## Saccharomyces cerevisiae S-methyl-5'-thioadenosine phosphorylase (MEU1)

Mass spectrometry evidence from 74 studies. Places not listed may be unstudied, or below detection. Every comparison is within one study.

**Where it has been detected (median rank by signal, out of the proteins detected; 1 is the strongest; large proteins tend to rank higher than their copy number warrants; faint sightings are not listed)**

- cultured cells | #1000 of 3300 (69 studies, middle half 800 to 1200)

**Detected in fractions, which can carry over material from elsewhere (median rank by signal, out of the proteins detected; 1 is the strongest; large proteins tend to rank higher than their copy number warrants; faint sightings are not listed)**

- cultured cells, nucleus | #420 of 3400 (2 studies, 280 to 570)
- cultured cells, cytosol | #550 of 2600 (1 study)
- cultured cells, soluble fraction | #710 of 2700 (1 study)

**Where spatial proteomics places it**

- cytosol | yeast cells

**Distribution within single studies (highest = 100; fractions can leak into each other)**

- fractions of cultured cells: cytosol 100, 3,000 g pellet 62, 1,000 g pellet 51, 6,000 g pellet 29, down to 78,000 g pellet 3

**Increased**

- 2 h recovery vs YPE growth, wild type [Saccharomyces cerevisiae cells]: 1.9x (n=3)
- spe1 deletion vs wild type, both under 6 h nitrogen starvation [Saccharomyces cerevisiae BY4741 yeast cells]: 2x (n=4)
- 37 °C vs 23 °C in wild type [mitochondria isolated from Saccharomyces cerevisiae YPH499 cells]: 1.8x (n=4)

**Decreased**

- tunicamycin (4 h) vs untreated [wild-type Saccharomyces cerevisiae cells grown in SCD medium]: 1.9x (n=4)
- tunicamycin (4 h) vs untreated, in rpn4 deletion cells [wild-type Saccharomyces cerevisiae cells grown in SCD medium]: 1.5x (n=4)
- 46 °C for 10 min vs 25 °C [soluble fraction of Saccharomyces cerevisiae cultures]: quantified only in 25 °C (n=3)
- 46 °C for 30 min vs 25 °C [soluble fraction of Saccharomyces cerevisiae cultures]: quantified only in 25 °C (n=3)
- nocodazole mitotic arrest (90 min) vs early S-phase (30 min) after release from G1 [W303 Saccharomyces cerevisiae cells synchronized in G1 with alpha factor and released]: 1.3x (n=3)
- ethanol vs glucose as carbon source, wild type [Saccharomyces cerevisiae cells]: 1.7x (n=4)
- glucose starvation in SC medium for 20 h vs exponential growth in glucose medium [haploid Saccharomyces cerevisiae cells grown in SCD medium]: 2x (n=4)

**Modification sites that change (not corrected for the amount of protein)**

- S313 phosphorylation (Q07938): starvation vs exponential growth [Saccharomyces cerevisiae BY4741 cells]: 9.1x higher (n=2)